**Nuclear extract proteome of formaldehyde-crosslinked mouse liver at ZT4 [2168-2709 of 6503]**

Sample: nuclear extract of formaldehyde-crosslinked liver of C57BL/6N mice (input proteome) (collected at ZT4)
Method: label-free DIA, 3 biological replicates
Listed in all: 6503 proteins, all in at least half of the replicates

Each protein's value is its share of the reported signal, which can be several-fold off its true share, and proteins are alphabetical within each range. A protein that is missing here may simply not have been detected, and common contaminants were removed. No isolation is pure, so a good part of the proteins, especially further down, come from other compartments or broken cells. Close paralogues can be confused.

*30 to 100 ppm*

| Gene | Description |
| --- | --- |
| 2900026A02Rik | Isoform of Q8BRV5, RIKEN cDNA 2900026A02 gene |
| 4931406C07Rik | Isoform of Q91V76, RIKEN cDNA 4931406C07 gene |
| Aacs | Acetoacetyl-CoA synthetase |
| Abce1 | ATP-binding cassette sub-family E member 1 |
| Abcf2 | ATP-binding cassette sub-family F member 2 |
| Abcg8 | ATP-binding cassette sub-family G member 8 |
| Abhd12 | Lysophosphatidylserine lipase ABHD12 |
| Ablim1 | Actin-binding LIM protein 1 |
| Abracl | Costars family protein ABRACL |
| Actl6a | Actin-like protein 6A |
| Actr1b | Beta-centractin |
| Add1 | Alpha-adducin |
| Ahcyl2 | Putative adenosylhomocysteinase 3 |
| Aip | AH receptor-interacting protein |
| Ak1 | Adenylate kinase isoenzyme 1 |
| Akr1b7 | Aldo-keto reductase family 1 member B7 |
| Alcam | CD166 antigen |
| Ank3 | Ankyrin-3 |
| Ap2a1 | AP-2 complex subunit alpha-1 |
| Ap3d1 | AP-3 complex subunit delta-1 |
| Ap3m1 | AP-3 complex subunit mu-1 |
| Apof | Apolipoprotein F |
| Apoo | MICOS complex subunit Mic26 |
| Arfgef2 | Brefeldin A-inhibited guanine nucleotide-exchange protein 2 |
| Arhgap17 | Rho GTPase-activating protein 17 |
| Arhgef1 | Rho guanine nucleotide exchange factor 1 |
| Arhgef12 | Rho guanine nucleotide exchange factor 12 |
| Arid1a | AT-rich interactive domain-containing protein 1A |
| Arih2 | E3 ubiquitin-protein ligase ARIH2 |
| Arpc1a | Actin-related protein 2/3 complex subunit 1A |
| Ascc3 | Activating signal cointegrator 1 complex subunit 3 |
| Atg16l1 | Autophagy-related protein 16-1 |
| Atg3 | Ubiquitin-like-conjugating enzyme ATG3 |
| Atp6ap1 | V-type proton ATPase subunit S1 |
| Atp6v0d1 | V-type proton ATPase subunit d 1 |
| Atp6v1d | V-type proton ATPase subunit D |
| Atp7b | Copper-transporting ATPase 2 |
| Atxn2 | Ataxin-2 |
| Azgp1 | Zinc-alpha-2-glycoprotein |
| Bag2 | BAG family molecular chaperone regulator 2 |
| Bloc1s3 | Biogenesis of lysosome-related organelles complex 1 subunit 3 |
| Brd4 | Bromodomain-containing protein 4 |
| Brk1 | Protein BRICK1 |
| Bub3 | Mitotic checkpoint protein BUB3 |
| Bud31 | Protein BUD31 homolog |
| Ca2 | Carbonic anhydrase 2 |
| Ca5a | Carbonic anhydrase 5A, mitochondrial |
| Cab39 | Calcium-binding protein 39 |
| Cactin | Splicing factor Cactin |
| Capn1 | Calpain-1 catalytic subunit |
| Capn2 | Calpain-2 catalytic subunit |
| Cask | Peripheral plasma membrane protein CASK |
| Cbx5 | Chromobox protein homolog 5 |
| Ccdc90b | Coiled-coil domain-containing protein 90B, mitochondrial |
| Ccnt1 | Cyclin-T1 |
| Ccs | Copper chaperone for superoxide dismutase |
| Cd2ap | CD2-associated protein |
| Cda | Cytidine deaminase |
| Cdc42bpb | Serine/threonine-protein kinase MRCK beta |
| Cdc42ep1 | Cdc42 effector protein 1 |
| Cdkn2aip | CDKN2A-interacting protein |
| Cebpa | CCAAT/enhancer-binding protein alpha |
| Cebpb | CCAAT/enhancer-binding protein beta |
| Celf1 | CUGBP Elav-like family member 1 |
| Cggbp1 | CGG triplet repeat-binding protein 1 |
| Chtop | Chromatin target of PRMT1 protein |
| Ciao2b | Cytosolic iron-sulfur assembly component 2B |
| Ciapin1 | Anamorsin |
| Clic1 | Chloride intracellular channel protein 1 |
| Clip1 | CAP-Gly domain-containing linker protein 1 |
| Clpb | Mitochondrial disaggregase |
| Clybl | Citramalyl-CoA lyase, mitochondrial |
| Cndp2 | Cytosolic non-specific dipeptidase |
| Col18a1 | Collagen alpha-1(XVIII) chain |
| Col1a1 | Collagen alpha-1(I) chain |
| Col3a1 | Collagen alpha-1(III) chain |
| Commd10 | COMM domain-containing protein 10 |
| Commd2 | COMM domain-containing protein 2 |
| Commd4 | COMM domain-containing protein 4 |
| Copg2 | Coatomer subunit gamma-2 |
| Cops3 | COP9 signalosome complex subunit 3 |
| Cops6 | COP9 signalosome complex subunit 6 |
| Cops7b | COP9 signalosome complex subunit 7b |
| Coq5 | 2-methoxy-6-polyprenyl-1,4-benzoquinol methylase, mitochondrial |
| Coq6 | Ubiquinone biosynthesis monooxygenase COQ6, mitochondrial |
| Coq9 | Ubiquinone biosynthesis protein COQ9, mitochondrial |
| Cox7b | Cytochrome c oxidase subunit 7B, mitochondrial |
| Cpeb2 | Cytoplasmic polyadenylation element-binding protein 2 |
| Cpsf1 | Cleavage and polyadenylation specificity factor subunit 1 |
| Cr1l | Complement component receptor 1-like protein |
| Crkl | Crk-like protein |
| Cse1l | Exportin-2 |
| Csrp3 | Cysteine and glycine-rich protein 3 |
| Cstf2t | Cleavage stimulation factor subunit 2 tau variant |
| Cstf3 | Cleavage stimulation factor subunit 3 |
| Ctcf | Transcriptional repressor CTCF |
| Ctif | CBP80/20-dependent translation initiation factor |
| Ctsz | Cathepsin Z |
| Cubn | Cubilin |
| Cul1 | Cullin-1 |
| Cul4a | Cullin-4A |
| Cutc | Copper homeostasis protein cutC homolog |
| Cwc15 | Spliceosome-associated protein CWC15 homolog |
| Cyfip1 | Cytoplasmic FMR1-interacting protein 1 |
| Cyp2b13 | Cytochrome P450 |
| Cyp39a1 | 24-hydroxycholesterol 7-alpha-hydroxylase |
| Cyp4b1 | Cytochrome P450 4B1 |
| Cyp4f13 | Cytochrome P450 CYP4F13 |
| Dab2 | Disabled homolog 2 |
| Dad1 | Dolichyl-diphosphooligosaccharide--protein glycosyltransferase subunit DAD1 |
| Dcaf11 | DDB1- and CUL4-associated factor 11 |
| Dcaf8 | DDB1- and CUL4-associated factor 8 |
| Dctn3 | Dynactin subunit 3 |
| Dcxr | L-xylulose reductase |
| Ddx18 | ATP-dependent RNA helicase DDX18 |
| Deptor | DEP domain-containing mTOR-interacting protein |
| Dgat1 | Diacylglycerol O-acyltransferase 1 |
| Dguok | Deoxyguanosine kinase, mitochondrial |
| Dhcr7 | 7-dehydrocholesterol reductase |
| Dhx30 | ATP-dependent RNA helicase DHX30 |
| Dhx35 | RNA helicase |
| Dicer1 | Endoribonuclease Dicer |
| Dis3 | Exosome complex exonuclease RRP44 |
| Dlg4 | Disks large homolog 4 |
| Dnajc8 | DnaJ homolog subfamily C member 8 |
| Dpp3 | Dipeptidyl peptidase 3 |
| Dpp4 | Dipeptidyl peptidase 4 |
| Dpys | Dihydropyrimidinase |
| Dus3l | tRNA-dihydrouridine(47) synthase [NAD(P)(+)]-like |
| Efl1 | Elongation factor-like GTPase 1 |
| Ehd4 | EH domain-containing protein 4 |
| Eif2b4 | Translation initiation factor eIF2B subunit delta |
| Eipr1 | EARP and GARP complex-interacting protein 1 |
| Emc2 | ER membrane protein complex subunit 2 |
| Emc4 | ER membrane protein complex subunit 4 |
| Emilin1 | EMILIN-1 |
| Entpd5 | Ectonucleoside triphosphate diphosphohydrolase 5 |
| Ep300 | Histone acetyltransferase p300 |
| Epb41l5 | Band 4.1-like protein 5 |
| Esam | Endothelial cell-selective adhesion molecule |
| Esyt2 | Extended synaptotagmin-2 |
| Evi5 | Ecotropic viral integration site 5 protein |
| Exosc1 | Exosome complex component CSL4 |
| Exosc3 | Exosome complex component RRP40 |
| Exosc5 | Exosome complex component RRP46 |
| Exosc9 | Exosome complex component RRP45 |
| Faah | Fatty-acid amide hydrolase 1 |
| Fam32a | Protein FAM32A |
| Fam98a | Protein FAM98A |
| Fcsk | L-fucose kinase |
| Fgfr4 | Fibroblast growth factor receptor 4 |
| Fip1l1 | Pre-mRNA 3'-end-processing factor FIP1 |
| Fkbp15 | FK506-binding protein 15 |
| Fkbp1a | Peptidyl-prolyl cis-trans isomerase FKBP1A |
| Fkbp5 | Peptidyl-prolyl cis-trans isomerase FKBP5 |
| Flot1 | Flotillin-1 |
| Fn3k | Fructosamine-3-kinase |
| Gak | Cyclin-G-associated kinase |
| Galk2 | N-acetylgalactosamine kinase |
| Gatad2a | Transcriptional repressor p66 alpha |
| Gatd1 | Glutamine amidotransferase-like class 1 domain-containing protein 1 |
| Gbp6 | Guanylate-binding protein 6 |
| Gchfr | GTP cyclohydrolase 1 feedback regulatory protein |
| Gemin2 | Gem-associated protein 2 |
| Gfm2 | Ribosome-releasing factor 2, mitochondrial |
| Gfpt1 | Glutamine--fructose-6-phosphate aminotransferase [isomerizing] 1 |
| Gigyf2 | GRB10-interacting GYF protein 2 |
| Git2 | ARF GTPase-activating protein GIT2 |
| Glg1 | Golgi apparatus protein 1 |
| Gmpr2 | GMP reductase 2 |
| Gnas | Guanine nucleotide-binding protein G(s) subunit alpha isoforms short |
| Golga3 | Golgin subfamily A member 3 |
| Golga4 | Golgin subfamily A member 4 |
| Gpd1l | Glycerol-3-phosphate dehydrogenase 1-like protein |
| Gprin3 | G protein-regulated inducer of neurite outgrowth 3 |
| Grb2 | Growth factor receptor-bound protein 2 |
| Gripap1 | GRIP1-associated protein 1 |
| Grsf1 | G-rich sequence factor 1 |
| Gtf2f2 | General transcription factor IIF subunit 2 |
| Gtf2i | General transcription factor II-I |
| Gtpbp4 | GTP-binding protein 4 |
| Hacd2 | Very-long-chain (3R)-3-hydroxyacyl-CoA dehydratase 2 |
| Hexb | Beta-hexosaminidase subunit beta |
| Hip1r | Huntingtin-interacting protein 1-related protein |
| Hmgn1 | Non-histone chromosomal protein HMG-14 |
| Hmgn5 | High mobility group nucleosome-binding domain-containing protein 5 |
| Hmox1 | Heme oxygenase 1 |
| Hook2 | Protein Hook homolog 2 |
| Hook3 | Protein Hook homolog 3 |
| Hprt1 | Hypoxanthine-guanine phosphoribosyltransferase |
| Hsd3b7 | 3 beta-hydroxysteroid dehydrogenase type 7 |
| Htatip2 | Protein HTATIP2 |
| Htatsf1 | 17S U2 SnRNP complex component HTATSF1 |
| Huwe1 | E3 ubiquitin-protein ligase HUWE1 |
| Idi1 | Isopentenyl-diphosphate Delta-isomerase 1 |
| Ifi204 | Interferon-activable protein 204 |
| Ift20 | Intraflagellar transport protein 20 homolog |
| Ilkap | Integrin-linked kinase-associated serine/threonine phosphatase 2C |
| Inip | SOSS complex subunit C |
| Ints3 | Integrator complex subunit 3 |
| Ints5 | Integrator complex subunit 5 |
| Ints6 | Integrator complex subunit 6 |
| Ipo7 | Importin-7 |
| Ipo8 | Importin-8 |
| Isca2 | Iron-sulfur cluster assembly 2 homolog, mitochondrial |
| Isoc1 | Isochorismatase domain-containing protein 1 |
| Itih1 | Inter-alpha-trypsin inhibitor heavy chain H1 |
| Itpr1 | Inositol 1,4,5-trisphosphate-gated calcium channel ITPR1 |
| Kank2 | KN motif and ankyrin repeat domain-containing protein 2 |
| Kcmf1 | E3 ubiquitin-protein ligase KCMF1 |
| Kif21a | Kinesin-like protein KIF21A |
| Kif21b | Kinesin-like protein KIF21B |
| Kif5b | Kinesin-1 heavy chain |
| Kng1 | Kininogen-1 |
| Kpna1 | Importin subunit alpha-5 |
| Kras | GTPase KRas |
| Kynu | Kynureninase |
| Lancl1 | Glutathione S-transferase LANCL1 |
| Larp1b | La ribonucleoprotein 1B |
| Larp4b | La-related protein 4B |
| Lbr | Delta(14)-sterol reductase LBR |
| Lclat1 | Lysocardiolipin acyltransferase 1 |
| Ldah | Lipid droplet-associated hydrolase |
| Leo1 | RNA polymerase-associated protein LEO1 |
| Lgals3 | Galectin-3 |
| Lims1 | LIM and senescent cell antigen-like-containing domain protein 1 |
| Lmf1 | Lipase maturation factor 1 |
| Lmo7 | LIM domain only 7 |
| Lpgat1 | Acyl-CoA:lysophosphatidylglycerol acyltransferase 1 |
| Lsm12 | Protein LSM12 |
| Lsm7 | U6 snRNA-associated Sm-like protein LSm7 |
| Lss | Lanosterol synthase |
| Ltf | Lactotransferrin |
| Lyar | Cell growth-regulating nucleolar protein |
| Lyrm4 | LYR motif-containing protein 4 |
| Magi2 | Membrane-associated guanylate kinase, WW and PDZ domain-containing protein 2 |
| Magt1 | Dolichyl-diphosphooligosaccharide--protein glycosyltransferase subunit MAGT1 |
| Maip1 | m-AAA protease-interacting protein 1, mitochondrial |
| Man1a1 | Mannosyl-oligosaccharide 1,2-alpha-mannosidase IA |
| Man1c1 | alpha-1,2-Mannosidase |
| Man2a1 | Alpha-mannosidase 2 |
| Maoa | Amine oxidase [flavin-containing] A |
| Map2k1 | Dual specificity mitogen-activated protein kinase kinase 1 |
| Map2k4 | Dual specificity mitogen-activated protein kinase kinase 4 |
| Map3k11 | Mitogen-activated protein kinase kinase kinase 11 |
| Marcks | Myristoylated alanine-rich C-kinase substrate |
| Mbd2 | Methyl-CpG-binding domain protein 2 |
| Mbl1 | Mannose-binding protein A |
| Med8 | Mediator of RNA polymerase II transcription subunit 8 |
| Mfn2 | Mitofusin-2 |
| Mgmt | Methylated-DNA--protein-cysteine methyltransferase |
| Mib1 | E3 ubiquitin-protein ligase MIB1 |
| Mid1ip1 | Mid1-interacting protein 1 |
| Mif4gd | MIF4G domain-containing protein |
| Mlip | Muscular LMNA-interacting protein |
| Mme | Neprilysin |
| Mob4 | MOB-like protein phocein |
| Mocos | Molybdenum cofactor sulfurase |
| Mocs3 | Adenylyltransferase and sulfurtransferase MOCS3 |
| Mov10 | Putative helicase MOV-10 |
| Mrc1 | Macrophage mannose receptor 1 |
| Mrpl1 | Large ribosomal subunit protein uL1m |
| Mrpl14 | Large ribosomal subunit protein uL14m |
| Mrpl15 | Large ribosomal subunit protein uL15m |
| Mrpl33 | Large ribosomal subunit protein bL33m |
| Mrpl44 | Large ribosomal subunit protein mL44 |
| Mrpl45 | Large ribosomal subunit protein mL45 |
| Mrpl48 | Large ribosomal subunit protein mL48 |
| Mrpl54 | Large ribosomal subunit protein mL54 |
| Mrps11 | Small ribosomal subunit protein uS11m |
| Mrps18b | Small ribosomal subunit protein mS40 |
| Mrps25 | Small ribosomal subunit protein mS25 |
| Mrps27 | Small ribosomal subunit protein mS27 |
| Mrps9 | Small ribosomal subunit protein uS9m |
| Msi2 | RNA-binding protein Musashi homolog 2 |
| Mtco1 | Cytochrome c oxidase subunit 1 |
| Mtus1 | Microtubule-associated tumor suppressor 1 homolog |
| Mvp | Major vault protein |
| Myh10 | Myosin-10 |
| Naa10 | N-alpha-acetyltransferase 10 |
| Naa50 | N-alpha-acetyltransferase 50 |
| Nadk | NAD kinase |
| Nags | N-acetylglutamate synthase, mitochondrial |
| Nap1l1 | Nucleosome assembly protein 1-like 1 |
| Ndrg1 | Protein NDRG1 |
| Ndufaf2 | NADH dehydrogenase [ubiquinone] 1 alpha subcomplex assembly factor 2 |
| Ndufaf3 | NADH dehydrogenase [ubiquinone] 1 alpha subcomplex assembly factor 3 |
| Ndufb3 | NADH dehydrogenase [ubiquinone] 1 beta subcomplex subunit 3 |
| Nhp2 | H/ACA ribonucleoprotein complex subunit 2 |
| Nipsnap2 | Protein NipSnap homolog 2 |
| Nkrf | NF-kappa-B-repressing factor |
| Nlrx1 | NLR family member X1 |
| Nmral1 | NmrA-like family domain-containing protein 1 |
| Nnmt | Nicotinamide N-methyltransferase |
| Nop10 | H/ACA ribonucleoprotein complex subunit 3 |
| Nop16 | Nucleolar protein 16 |
| Npm3 | Nucleoplasmin-3 |
| Nsfl1c | NSFL1 cofactor p47 |
| Nt5c2 | Cytosolic purine 5'-nucleotidase |
| Nt5c3a | Cytosolic 5'-nucleotidase 3A |
| Nudt5 | ADP-sugar pyrophosphatase |
| Nufip2 | FMR1-interacting protein NUFIP2 |
| Nup160 | Nuclear pore complex protein Nup160 |
| Nup35 | Nucleoporin NUP35 |
| Ociad2 | OCIA domain-containing protein 2 |
| Osbpl6 | Oxysterol-binding protein-related protein 6 |
| Otud6b | Deubiquitinase OTUD6B |
| Oxa1l | Mitochondrial inner membrane protein OXA1L |
| Oxld1 | Oxidoreductase-like domain-containing protein 1 |
| Oxsr1 | Serine/threonine-protein kinase OSR1 |
| Paqr9 | Membrane progesterone receptor epsilon |
| Pard3 | Partitioning defective 3 homolog |
| Paxbp1 | PAX3- and PAX7-binding protein 1 |
| Pcyox1 | Prenylcysteine oxidase 1 |
| Pdcd5 | Programmed cell death protein 5 |
| Pds5a | Sister chromatid cohesion protein PDS5 homolog A |
| Pdxk | Pyridoxal kinase |
| Pef1 | Peflin |
| Pelo | Protein pelota homolog |
| Pex11a | Peroxisomal membrane protein 11A |
| Pex6 | Peroxisomal ATPase PEX6 |
| Pfkfb1 | 6-phosphofructo-2-kinase/fructose-2,6-bisphosphatase 1 |
| Pfkl | ATP-dependent 6-phosphofructokinase, liver type |
| Pfkm | ATP-dependent 6-phosphofructokinase, muscle type |
| Pgam5 | Serine/threonine-protein phosphatase PGAM5, mitochondrial |
| Pgrmc2 | Membrane-associated progesterone receptor component 2 |
| Phpt1 | 14 kDa phosphohistidine phosphatase |
| Pigr | Polymeric immunoglobulin receptor |
| Pja1 | E3 ubiquitin-protein ligase Praja-1 |
| Plbd1 | Phospholipase B-like 1 |
| Plekha5 | Pleckstrin homology domain containing, family A member 5 |
| Plekha6 | Pleckstrin homology domain-containing family A member 6 |
| Pmvk | Phosphomevalonate kinase |
| Polr2a | DNA-directed RNA polymerase II subunit RPB1 |
| Polr2h | DNA-directed RNA polymerases I, II, and III subunit RPABC3 |
| Polr2l | DNA-directed RNA polymerases I, II, and III subunit RPABC5 |
| Ppih | Peptidyl-prolyl cis-trans isomerase H |
| Ppm1f | Protein phosphatase 1F |
| Ppp1r10 | Serine/threonine-protein phosphatase 1 regulatory subunit 10 |
| Ppp1r12a | Protein phosphatase 1 regulatory subunit 12A |
| Ppp1r21 | Protein phosphatase 1 regulatory subunit 21 |
| Ppp1r8 | Nuclear inhibitor of protein phosphatase 1 |
| Ppp2ca | Serine/threonine-protein phosphatase 2A catalytic subunit alpha isoform |
| Ppp2r5a | Serine/threonine-protein phosphatase 2A 56 kDa regulatory subunit alpha isoform |
| Ppp6r1 | Serine/threonine-protein phosphatase 6 regulatory subunit 1 |
| Ppp6r3 | Serine/threonine-protein phosphatase 6 regulatory subunit 3 |
| Prep | Prolyl endopeptidase |
| Prkaa2 | 5'-AMP-activated protein kinase catalytic subunit alpha-2 |
| Prkacb | cAMP-dependent protein kinase catalytic subunit beta |
| Prpf3 | U4/U6 small nuclear ribonucleoprotein Prp3 |
| Prph | Peripherin |
| Psma4 | Proteasome subunit alpha type-4 |
| Psmb3 | Proteasome subunit beta type-3 |
| Psmd3 | 26S proteasome non-ATPase regulatory subunit 3 |
| Psme3 | Proteasome activator complex subunit 3 |
| Psmf1 | Proteasome inhibitor PI31 subunit |
| Ptcd3 | Small ribosomal subunit protein mS39 |
| Ptges2 | Prostaglandin E synthase 2 |
| Ptprd | Receptor-type tyrosine-protein phosphatase delta |
| Qprt | Nicotinate-nucleotide pyrophosphorylase [carboxylating] |
| Rab18 | Ras-related protein Rab-18 |
| Rab21 | Ras-related protein Rab-21 |
| Rab27a | Ras-related protein Rab-27A |
| Rab2a | Ras-related protein Rab-2A |
| Rab32 | Ras-related protein Rab-32 |
| Rab4b | Ras-related protein Rab-4B |
| Rab8a | Ras-related protein Rab-8A |
| Rabif | Guanine nucleotide exchange factor MSS4 |
| Rad21 | Double-strand-break repair protein rad21 homolog |
| Rae1 | mRNA export factor |
| Ramac | RNA guanine-N7 methyltransferase activating subunit |
| Ranbp10 | Ran-binding protein 10 |
| Raph1 | Ras association (RalGDS/AF-6) and pleckstrin homology domains 1 |
| Rbm12 | RNA-binding protein 12 |
| Rbm26 | RNA-binding protein 26 |
| Rbm47 | RNA-binding protein 47 |
| Reep6 | Receptor expression-enhancing protein 6 |
| Reps1 | RalBP1-associated Eps domain-containing protein 1 |
| Rhog | Rho-related GTP-binding protein RhoG |
| Rhot2 | Mitochondrial Rho GTPase 2 |
| Ring1 | E3 ubiquitin-protein ligase RING1 |
| Riox2 | Ribosomal oxygenase 2 |
| Rmdn1 | Regulator of microtubule dynamics protein 1 |
| Rnase4 | Ribonuclease 4 |
| Rock1 | Rho-associated protein kinase 1 |
| Rpa2 | Replication protein A 32 kDa subunit |
| Rpgr | X-linked retinitis pigmentosa GTPase regulator |
| Rpp25l | Ribonuclease P protein subunit p25-like protein |
| Rras | Ras-related protein R-Ras |
| Rrp7a | Ribosomal RNA-processing protein 7 homolog A |
| S100a16 | Protein S100-A16 |
| Scaf11 | SR-related CTD-associated factor 11 |
| Scap | Sterol regulatory element-binding protein cleavage-activating protein |
| Scarb2 | Lysosome membrane protein 2 |
| Scrn2 | Secernin-2 |
| Scrn3 | Secernin-3 |
| Scyl2 | SCY1-like protein 2 |
| Sec23ip | SEC23-interacting protein |
| Sec62 | Translocation protein SEC62 |
| Seh1l | Nucleoporin SEH1 |
| Septin8 | Septin-8 |
| Sfswap | Splicing factor, suppressor of white-apricot homolog |
| Sgpl1 | Sphingosine-1-phosphate lyase 1 |
| Sgta | Small glutamine-rich tetratricopeptide repeat-containing protein alpha |
| Sh3gl1 | Endophilin-A2 |
| Sh3glb1 | Endophilin-B1 |
| Sh3glb2 | Endophilin-B2 |
| Shfl | Shiftless antiviral inhibitor of ribosomal frameshifting protein homolog |
| Shpk | Sedoheptulokinase |
| Shroom2 | Protein Shroom2 |
| Skic2 | Superkiller complex protein 2 |
| Slc25a20 | Mitochondrial carnitine/acylcarnitine carrier protein |
| Slc25a3 | Solute carrier family 25 member 3 |
| Slc25a42 | Mitochondrial coenzyme A transporter SLC25A42 |
| Slc39a7 | Zinc transporter SLC39A7 |
| Smap1 | Stromal membrane-associated protein 1 |
| Smarca2 | SWI/SNF-related matrix-associated actin-dependent regulator of chromatin subfamily A member 2 |
| Smarca5 | SWI/SNF-related matrix-associated actin-dependent regulator of chromatin subfamily A member 5 |
| Smarcc1 | SWI/SNF complex subunit SMARCC1 |
| Snap23 | Synaptosomal-associated protein 23 |
| Snap29 | Synaptosomal-associated protein 29 |
| Snrnp27 | U4/U6.U5 small nuclear ribonucleoprotein 27 kDa protein |
| Snx18 | Sorting nexin-18 |
| Snx4 | Sorting nexin-4 |
| Spcs3 | Signal peptidase complex subunit 3 |
| Spg7 | Mitochondrial inner membrane m-AAA protease component paraplegin |
| Sphk2 | Sphingosine kinase 2 |
| Sqle | Squalene monooxygenase |
| Srek1 | Splicing regulatory glutamine/lysine-rich protein 1 |
| Strbp | Spermatid perinuclear RNA-binding protein |
| Stx5 | Syntaxin-5 |
| Sub1 | Activated RNA polymerase II transcriptional coactivator p15 |
| Sult1b1 | Sulfotransferase 1B1 |
| Sult3a1 | Amine sulfotransferase |
| Supt5h | Transcription elongation factor SPT5 |
| Syf2 | Pre-mRNA-splicing factor SYF2 |
| Synj1 | Synaptojanin-1 |
| Tbl1x | F-box-like/WD repeat-containing protein TBL1X |
| Tcf25 | Ribosome quality control complex subunit TCF25 |
| Tdo2 | Tryptophan 2,3-dioxygenase |
| Tfip11 | Tuftelin-interacting protein 11 |
| Thbd | Thrombomodulin |
| Thnsl2 | Threonine synthase-like 2 |
| Thoc7 | THO complex subunit 7 homolog |
| Tm9sf3 | Transmembrane 9 superfamily member 3 |
| Tmed2 | Transmembrane emp24 domain-containing protein 2 |
| Tmed5 | Transmembrane emp24 domain-containing protein 5 |
| Tmem102 | Transmembrane protein 102 |
| Tmem201 | Transmembrane protein 201 |
| Tmx1 | Thioredoxin-related transmembrane protein 1 |
| Tomm40 | Mitochondrial import receptor subunit TOM40 homolog |
| Tprkb | EKC/KEOPS complex subunit Tprkb |
| Tra2a | Transformer-2 protein homolog alpha |
| Tradd | Tumor necrosis factor receptor type 1-associated DEATH domain protein |
| Trim25 | E3 ubiquitin/ISG15 ligase TRIM25 |
| Trim34a | E3 ubiquitin-protein ligase TRIM34A |
| Trim6 | Tripartite motif-containing protein 6 |
| Trip12 | E3 ubiquitin-protein ligase TRIP12 |
| Trip4 | Activating signal cointegrator 1 |
| Tsg101 | Tumor susceptibility gene 101 protein |
| Ttc9c | Tetratricopeptide repeat protein 9C |
| Tysnd1 | Peroxisomal leader peptide-processing protease |
| Ube2m | NEDD8-conjugating enzyme Ubc12 |
| Ube2v2 | Ubiquitin-conjugating enzyme E2 variant 2 |
| Ube3a | Ubiquitin-protein ligase E3A |
| Ubl4a | Ubiquitin-like protein 4A |
| Ufd1 | Ubiquitin recognition factor in ER-associated degradation protein 1 |
| Ufm1 | Ubiquitin-fold modifier 1 |
| Ufsp2 | Ufm1-specific protease 2 |
| Ugt2b35 | UDP-glucuronosyltransferase |
| Umps | Uridine 5'-monophosphate synthase |
| Upf2 | Regulator of nonsense transcripts 2 |
| Urb1 | Nucleolar pre-ribosomal-associated protein 1 |
| Usp4 | Ubiquitin carboxyl-terminal hydrolase 4 |
| Usp7 | Ubiquitin carboxyl-terminal hydrolase 7 |
| Vac14 | Protein VAC14 homolog |
| Vamp8 | Vesicle-associated membrane protein 8 |
| Vasp | Vasodilator-stimulated phosphoprotein |
| Vkorc1 | Vitamin K epoxide reductase complex subunit 1 |
| Vps45 | Vacuolar protein sorting-associated protein 45 |
| Vrk1 | Serine/threonine-protein kinase VRK1 |
| Vwa5a | von Willebrand factor A domain-containing protein 5A |
| Wasf2 | Actin-binding protein WASF2 |
| Wdr13 | WD repeat-containing protein 13 |
| Wdr33 | pre-mRNA 3' end processing protein WDR33 |
| Wdr91 | WD repeat-containing protein 91 |
| Wrnip1 | ATPase WRNIP1 |
| Xpc | DNA repair protein complementing XP-C cells homolog |
| Ybx3 | Y-box-binding protein 3 |
| Yme1l1 | ATP-dependent zinc metalloprotease YME1L1 |
| Zc3hc1 | Zinc finger C3HC-type protein 1 |
| Zcchc8 | Zinc finger CCHC domain-containing protein 8 |
| Zfpl1 | Zinc finger protein-like 1 |
| Zmat2 | Zinc finger matrin-type protein 2 |
| Znf22 | Zinc finger protein 22 |

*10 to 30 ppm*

| Gene | Name |
| --- | --- |
| Acot8 | Acyl-coenzyme A thioesterase 8 |
| Adi1 | Acireductone dioxygenase |
| Aftph | Aftiphilin |
| Alad | Delta-aminolevulinic acid dehydratase |
| Ankrd28 | Serine/threonine-protein phosphatase 6 regulatory ankyrin repeat subunit A |
| Anxa4 | Annexin A4 |
| Apoh | Beta-2-glycoprotein 1 |
| Arl1 | ADP-ribosylation factor-like protein 1 |
| C4b | Complement C4-B |
| Casp8 | Caspase-8 |
| Ccdc9 | Coiled-coil domain-containing protein 9 |
| Cep250 | Centrosome-associated protein CEP250 |
| Cnot2 | CCR4-NOT transcription complex subunit 2 |
| Cog5 | Conserved oligomeric Golgi complex subunit 5 |
| Dennd10 | DENN domain-containing protein 10 |
| Dtnb | Dystrobrevin beta |
| Glb1l | Beta-galactosidase-1-like protein |
| Gpc4 | Glypican-4 |
| Hao2 | 2-Hydroxyacid oxidase 2 |
| Helz2 | 3'-5' exoribonuclease HELZ2 |
| Itih4 | Inter alpha-trypsin inhibitor, heavy chain 4 |
| Khk | Ketohexokinase |
| Krt7 | Keratin, type II cytoskeletal 7 |
| Lsm1 | U6 snRNA-associated Sm-like protein LSm1 |
| Mbd3 | Methyl-CpG-binding domain protein 3 |
| Meak7 | MTOR-associated protein MEAK7 |
| Mipep | Mitochondrial intermediate peptidase |
| Mob1b | MOB kinase activator 1B |
| Naa15 | N-alpha-acetyltransferase 15, NatA auxiliary subunit |
| Nfib | Nuclear factor 1 B-type |
| Pcmt1 | Protein-L-isoaspartate(D-aspartate) O-methyltransferase |
| Pdk1 | [Pyruvate dehydrogenase (acetyl-transferring)] kinase isozyme 1, mitochondrial |
| Pter | N-acetyltaurine hydrolase |
| Q91Z58 | Uncharacterized protein C6orf132 homolog |
| Riox1 | Ribosomal oxygenase 1 |
| Smap | Small acidic protein |
| Supt4h1a/Supt4h1b | Transcription elongation factor SPT4-A |
| Supv3l1 | ATP-dependent RNA helicase SUPV3L1, mitochondrial |
| Tmx4 | Thioredoxin-related transmembrane protein 4 |
| Trappc8 | Trafficking protein particle complex 8 |
| Tut7 | Terminal uridylyltransferase 7 |
| Ube2h | Ubiquitin-conjugating enzyme E2 H |
| Uchl3 | Ubiquitin carboxyl-terminal hydrolase isozyme L3 |
| Utp6 | U3 small nucleolar RNA-associated protein 6 homolog |
| Wdr12 | Ribosome biogenesis protein WDR12 |
| Zfand2b | AN1-type zinc finger protein 2B |
| Zfr | Zinc finger RNA-binding protein |